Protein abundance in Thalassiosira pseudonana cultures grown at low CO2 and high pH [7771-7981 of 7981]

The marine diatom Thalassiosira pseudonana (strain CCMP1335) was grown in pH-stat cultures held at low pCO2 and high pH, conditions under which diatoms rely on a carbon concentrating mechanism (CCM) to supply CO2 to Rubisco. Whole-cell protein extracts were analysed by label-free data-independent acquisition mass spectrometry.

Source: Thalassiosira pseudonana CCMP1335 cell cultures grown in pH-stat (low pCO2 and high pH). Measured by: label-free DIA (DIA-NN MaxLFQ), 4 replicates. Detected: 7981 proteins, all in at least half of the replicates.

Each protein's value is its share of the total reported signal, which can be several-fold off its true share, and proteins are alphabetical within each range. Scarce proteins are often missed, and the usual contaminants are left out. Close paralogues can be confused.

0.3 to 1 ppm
gene,accession,protein
THAPSDRAFT_1237,B8BQC6,Seipin
THAPSDRAFT_22332,B8BZR2,Uncharacterized protein
THAPSDRAFT_37710,B8CDC7,protein-serine/threonine phosphatase
THAPSDRAFT_9378,B8CB57,RING-type domain-containing protein

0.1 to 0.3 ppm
symbol,accession,protein_name
DHC1_1,B8BY24,DNA 3'-5' helicase
HSF19,B8LDC5,HSF-type DNA-binding domain-containing protein
Lhcr5,B5YM80,Fucoxanthin chlorophyll a/c light-harvesting protein
PCB1,B8C6F4,methylcrotonoyl-CoA carboxylase
THAPSDRAFT_10083,B8CD54,Uncharacterized protein
THAPSDRAFT_10262,B8CDN0,Uncharacterized protein
THAPSDRAFT_10279,B8CDP7,PDZ domain-containing protein
THAPSDRAFT_10414,B8LCK6,Cryptochrome/DNA photolyase FAD-binding domain-containing protein
THAPSDRAFT_10566,B8CDW7,Sodium/calcium exchanger membrane region domain-containing protein
THAPSDRAFT_10626,B8CE27,RNI-like protein
THAPSDRAFT_11135,B8LD60,Uncharacterized protein
THAPSDRAFT_11193,B8LDB7,Embryonic stem cell-specific 5-hydroxymethylcytosine-binding protein
THAPSDRAFT_11377,B8LDU8,Protein ENHANCED DISEASE RESISTANCE 2 C-terminal domain-containing protein
THAPSDRAFT_11439,B8CEJ3,Uncharacterized protein
THAPSDRAFT_11589,B8CEZ3,AAA+ ATPase domain-containing protein
THAPSDRAFT_11621,B8CF27,Uncharacterized protein
THAPSDRAFT_11869,B8CFT1,PH domain-containing protein
THAPSDRAFT_1479,B8BR25,Alpha-type protein kinase domain-containing protein
THAPSDRAFT_17314,B8BW04,Transmembrane protein
THAPSDRAFT_19048,B8BRS2,Protein kinase domain-containing protein
THAPSDRAFT_1911,B8BSA0,Uncharacterized protein
THAPSDRAFT_1945,B8BSD4,RING-type domain-containing protein
THAPSDRAFT_20596,B8BSX9,Uncharacterized protein
THAPSDRAFT_20728,B8BQC5,MalT-like TPR region domain-containing protein
THAPSDRAFT_21234,B8BU40,Uncharacterized protein
THAPSDRAFT_21256,B8BU87,Uncharacterized protein
THAPSDRAFT_21281,B8BUD3,TECPR1-like DysF domain-containing protein
THAPSDRAFT_21316,B8BUL9,Uncharacterized protein
THAPSDRAFT_21459,B8BVD2,Uncharacterized protein
THAPSDRAFT_21593,B8BWS2,Uncharacterized protein
THAPSDRAFT_21923,B8BYS1,Uncharacterized protein
THAPSDRAFT_21963,B8BYY8,Uncharacterized protein
THAPSDRAFT_22339,B8BZS9,J domain-containing protein
THAPSDRAFT_2243,B8BTT0,Uncharacterized protein
THAPSDRAFT_22455,B8C0G5,Uncharacterized protein
THAPSDRAFT_22548,B8C1S3,N-acetyltransferase domain-containing protein
THAPSDRAFT_22658,B8C2E4,Uncharacterized protein
THAPSDRAFT_22703,B8C2Q3,Calmodulin
THAPSDRAFT_22887,B8C3R0,Condensation domain-containing protein
THAPSDRAFT_23082,B8C5M4,Sulfotransferase domain-containing protein
THAPSDRAFT_23086,B8C5N6,Uncharacterized protein
THAPSDRAFT_23108,B8C5S7,Uncharacterized protein
THAPSDRAFT_23254,B8C4D9,Uncharacterized protein
THAPSDRAFT_23313,B8C4P6,Uncharacterized protein
THAPSDRAFT_23314,B8C4P7,WSC domain-containing protein
THAPSDRAFT_23682,B8C6H2,Methyltransferase domain-containing protein
THAPSDRAFT_23948,B8C7Z5,Uncharacterized protein
THAPSDRAFT_24076,B8C8P0,Uncharacterized protein
THAPSDRAFT_24089,B8C8R3,Uncharacterized protein
THAPSDRAFT_24257,B8C8V0,Uncharacterized protein
THAPSDRAFT_24340,B8LBY9,Major facilitator superfamily (MFS) profile domain-containing protein
THAPSDRAFT_24367,B8LC49,DOT1 domain-containing protein
THAPSDRAFT_24437,B8CA18,Uncharacterized protein
THAPSDRAFT_24482,B8CAA9,Uncharacterized protein
THAPSDRAFT_24489,B8CAC4,Uncharacterized protein
THAPSDRAFT_2451,B8BUE2,VASt domain-containing protein
THAPSDRAFT_24565,B8CAT1,Uncharacterized protein
THAPSDRAFT_24694,B8CBM3,CEMIP beta-helix domain-containing protein
THAPSDRAFT_24702,B8CBP0,Serine hydrolase domain-containing protein
THAPSDRAFT_24806,B8CC84,Uncharacterized protein
THAPSDRAFT_24955,B8CCZ9,MalT-like TPR region domain-containing protein
THAPSDRAFT_25036,B8CDK3,Uncharacterized protein
THAPSDRAFT_25038,B8CDK7,Uncharacterized protein
THAPSDRAFT_25092,B8LCB7,Uncharacterized protein
THAPSDRAFT_25235,B8CE07,Uncharacterized protein
THAPSDRAFT_2525,B8BUL7,Malonyl-CoA decarboxylase
THAPSDRAFT_25472,B8LD73,Uncharacterized protein
THAPSDRAFT_2552,B8BUP5,tRNA-dihydrouridine synthase
THAPSDRAFT_25537,B8LDR9,Nucleotide-diphospho-sugar transferase domain-containing protein
THAPSDRAFT_25565,B8LDX0,Uncharacterized protein
THAPSDRAFT_25576,B8CEI0,Hexosyltransferase
THAPSDRAFT_25594,B8CEL7,Carbohydrate-binding module family 96 domain-containing protein
THAPSDRAFT_25618,B8CER4,Uncharacterized protein
THAPSDRAFT_25781,B8CFX0,Uncharacterized protein
THAPSDRAFT_25782,B8CFX1,Uncharacterized protein
THAPSDRAFT_25834,B8CG87,Uncharacterized protein
THAPSDRAFT_25881,B8CGI3,DNAJ-containing protein X-domain domain-containing protein
THAPSDRAFT_2598,B8BUU0,Uncharacterized protein
THAPSDRAFT_260922,B8BQS0,Leucyl/phenylalanyl-tRNA--protein transferase
THAPSDRAFT_261660,B8BX08,Chitinase
THAPSDRAFT_262535,B8C2Z4,Kinesin light chain
THAPSDRAFT_263459,B8C7I0,Polysaccharide biosynthesis protein C-terminal domain-containing protein
THAPSDRAFT_263473,B8C7N3,Uncharacterized protein
THAPSDRAFT_263925,B8CAM5,RelA/SpoT domain-containing protein
THAPSDRAFT_264305,B8CDF1,Urea transporter
THAPSDRAFT_264740,B8CF31,ABC transporter
THAPSDRAFT_268247,B8BU79,Histone RNA hairpin-binding protein RNA-binding domain-containing protein
THAPSDRAFT_268614,B8C122,tRNA pseudouridine synthase
THAPSDRAFT_269100,B8C5Z4,Protein kinase domain-containing protein
THAPSDRAFT_2693,B8BV34,Uncharacterized protein
THAPSDRAFT_269513,B8C9I8,Isovaleryl-CoA dehydrogenase
THAPSDRAFT_270113,B8CFY2,Uncharacterized protein
THAPSDRAFT_2792,B8BVC9,Uncharacterized protein
THAPSDRAFT_28487,B8C545,Adenylate kinase active site lid domain-containing protein
THAPSDRAFT_29139,B8C6U4,Digalactosyldiacylglycerol synthase
THAPSDRAFT_3073,B8BWQ9,Coenzyme Q-binding protein COQ10 START domain-containing protein
THAPSDRAFT_31472,B8BR32,Protein kinase domain-containing protein
THAPSDRAFT_31499,B8BSX5,protein-tyrosine-phosphatase
THAPSDRAFT_32776,B8BXB1,CCR4-NOT transcription complex subunit 11
THAPSDRAFT_32840,B8BW53,Kinesin-like protein
THAPSDRAFT_3456,B8BXU8,PDZ domain-containing protein
THAPSDRAFT_34632,B8C532,DNA recombination-mediator protein A
THAPSDRAFT_36013,B8C6Y3,MaoC-like domain-containing protein
THAPSDRAFT_3640,B8BYC6,MYND-type domain-containing protein
THAPSDRAFT_3694,B8BYI0,Uncharacterized protein
THAPSDRAFT_38011,B8CE95,non-specific serine/threonine protein kinase
THAPSDRAFT_38789,B8CG65,RCK C-terminal domain-containing protein
THAPSDRAFT_38973,B8BT08,Rab-GAP TBC domain-containing protein
THAPSDRAFT_39038,B8BQ55,DUS-like FMN-binding domain-containing protein
THAPSDRAFT_3922,B8BWC3,Late embryogenesis abundant protein LEA-2 subgroup domain-containing protein
THAPSDRAFT_3952,B8BWF5,EF-hand domain-containing protein
THAPSDRAFT_4166,B8C142,Uncharacterized protein
THAPSDRAFT_42265,B8CBR3,Palmitoyltransferase
THAPSDRAFT_4323,B8C1J9,PIN domain-containing protein
THAPSDRAFT_4423,B8BZ88,Uncharacterized protein
THAPSDRAFT_4660,B8BZX5,Glycosyltransferase 2-like domain-containing protein
THAPSDRAFT_4708,B8C026,Uncharacterized protein
THAPSDRAFT_5053,B8C1U4,Uncharacterized protein
THAPSDRAFT_5094,B8C1Y4,Uncharacterized protein
THAPSDRAFT_5339,B8C2M9,Helicase-associated domain-containing protein
THAPSDRAFT_5586,B8C3B6,Prenylcysteine lyase domain-containing protein
THAPSDRAFT_5878,B8C4X4,Uncharacterized protein
THAPSDRAFT_5909,B8C506,HSF-type DNA-binding domain-containing protein
THAPSDRAFT_5947,B8C544,t-SNARE coiled-coil homology domain-containing protein
THAPSDRAFT_6004,B8C5A3,PH domain-containing protein
THAPSDRAFT_6178,B8C5S8,RING-type domain-containing protein
THAPSDRAFT_6192,B8C5U4,Uncharacterized protein
THAPSDRAFT_6198,B8C5V0,Uncharacterized protein
THAPSDRAFT_6217,B8C5W9,GDP-fucose protein O-fucosyltransferase 2
THAPSDRAFT_6238,B8C5Z3,HORMA domain-containing protein
THAPSDRAFT_6361,B8C436,Uncharacterized protein
THAPSDRAFT_6576,B8C4Q3,Uncharacterized protein
THAPSDRAFT_6581,B8C4Q8,BRCT domain-containing protein
THAPSDRAFT_6594,B8C4S1,Uncharacterized protein
THAPSDRAFT_6608,B8C4T5,Glycosyl transferase CAP10 domain-containing protein
THAPSDRAFT_7444,B8C6J1,O-fucosyltransferase family protein
THAPSDRAFT_7816,B8C7L4,Orc1-like AAA ATPase domain-containing protein
THAPSDRAFT_8309,B8C944,Protein kinase domain-containing protein
THAPSDRAFT_8410,B8C9E6,Uncharacterized protein
THAPSDRAFT_8562,B8C9V3,Uncharacterized protein
THAPSDRAFT_8643,B8LBM4,Uncharacterized protein
THAPSDRAFT_8667,B8LBP3,Uncharacterized protein
THAPSDRAFT_8673,B8LBP9,Uncharacterized protein
THAPSDRAFT_8686,B8LBR3,Uncharacterized protein
THAPSDRAFT_9000,B8CA35,Macro domain-containing protein
THAPSDRAFT_9023,B8CA59,Uncharacterized protein
THAPSDRAFT_9145,B8CAH8,Uncharacterized protein
THAPSDRAFT_9257,B8CAT4,Uncharacterized protein
THAPSDRAFT_9373,B8CB52,Uncharacterized protein
THAPSDRAFT_9410,B8CB91,Transglutaminase-like domain-containing protein
THAPSDRAFT_9865,B8CCI1,Uncharacterized protein
THAPSDRAFT_9910,B8CCM5,USP domain-containing protein
THAPSDRAFT_bd779,B8LEA4,SCP domain-containing protein
THAPSDRAFT_bd842,B8LEG7,Uncharacterized protein
THAPSDRAFT_bd923,B8LEN0,Uncharacterized protein
THAPS_10894,B5YLT7,Uncharacterized protein
THAPS_10898,B5YLU1,Uncharacterized protein
THAPS_25337,B5YLL4,RCC1-like domain-containing protein
THAPS_264534,B5YM10,Possible amino acid/polyamine transporter family II protein
THAPS_35690,B5YMF1,Phosphoadenosine phosphosulphate reductase domain-containing protein
THAPS_6635,B5YP28,Uncharacterized protein
THAPS_7059,B5YN87,Uncharacterized protein
THAPS_7136,B5YNF9,VOC domain-containing protein
THAPS_7270,B5YNT9,Single-stranded DNA binding protein Ssb-like OB fold domain-containing protein
THAPS_7330,B5YP03,Uncharacterized protein

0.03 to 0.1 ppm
symbol,accession,name
THAPSDRAFT_10422,B8LCL4,Uncharacterized protein
THAPSDRAFT_11174,B8LD98,HhH-GPD domain-containing protein
THAPSDRAFT_11598,B8CF03,F-box domain-containing protein
THAPSDRAFT_16390,B8C6X9,Cysteine protease
THAPSDRAFT_20673,B8BQ04,Uncharacterized protein
THAPSDRAFT_20680,B8BQ17,Uncharacterized protein
THAPSDRAFT_20692,B8BQ42,Uncharacterized protein
THAPSDRAFT_20792,B8BQP2,Uncharacterized protein
THAPSDRAFT_20865,B8BR64,Peroxin/Ferlin domain-containing protein
THAPSDRAFT_21158,B8BTM6,Uncharacterized protein
THAPSDRAFT_22560,B8C1U7,Uncharacterized protein
THAPSDRAFT_23198,B8C690,Uncharacterized protein
THAPSDRAFT_23922,B8C7T9,AP2/ERF domain-containing protein
THAPSDRAFT_24940,B8CCV0,Glycosyl transferase CAP10 domain-containing protein
THAPSDRAFT_25122,B8LCG6,RING-type domain-containing protein
THAPSDRAFT_25671,B8CF26,Uncharacterized protein
THAPSDRAFT_262708,B8C537,TPR domain protein
THAPSDRAFT_262729,B8C561,Uncharacterized protein
THAPSDRAFT_269141,B8C679,Uncharacterized protein
THAPSDRAFT_2733,B8BV72,Uncharacterized protein
THAPSDRAFT_31391,B8BRZ0,Kinesin-like protein
THAPSDRAFT_3223,B8BX61,Uncharacterized protein
THAPSDRAFT_3929,B8BWC9,Ubiquitin-like protease family profile domain-containing protein
THAPSDRAFT_4066,B8C0U3,Uncharacterized protein
THAPSDRAFT_4937,B8C0Q8,Uncharacterized protein
THAPSDRAFT_5051,B8C1U2,Uncharacterized protein
THAPSDRAFT_5659,B8C3J0,Uncharacterized protein
THAPSDRAFT_6486,B8C4G3,Fe2OG dioxygenase domain-containing protein
THAPSDRAFT_7942,B8C7Z0,MCM10 OB-fold domain-containing protein
THAPSDRAFT_8366,B8C9A3,Uncharacterized protein
THAPSDRAFT_8576,B8C8T1,Potassium channel domain-containing protein
THAPSDRAFT_8762,B8LBZ2,Uncharacterized protein
THAPSDRAFT_9423,B8CBA3,Uncharacterized protein
THAPS_23338,B5YP48,Uncharacterized protein
THAPS_23522,B5YNC7,Condensin-2 complex subunit H2 C-terminal domain-containing protein
THAPS_25408,B5YM42,Uncharacterized protein
THAPS_35723,B5YN13,Helicase ATP-binding domain-containing protein

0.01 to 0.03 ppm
gene_name,accession,description
THAPSDRAFT_10203,B8CDJ3,5'-3' DNA helicase ZGRF1-like N-terminal domain-containing protein
THAPSDRAFT_21585,B8BWR2,Uncharacterized protein
THAPSDRAFT_24094,B8C8X5,Uncharacterized protein
THAPSDRAFT_9184,B8CAL3,CAAX prenyl protease 2/Lysostaphin resistance protein A-like domain-containing protein
THAPSDRAFT_bd894,B8LEJ7,Peptidase M14 domain-containing protein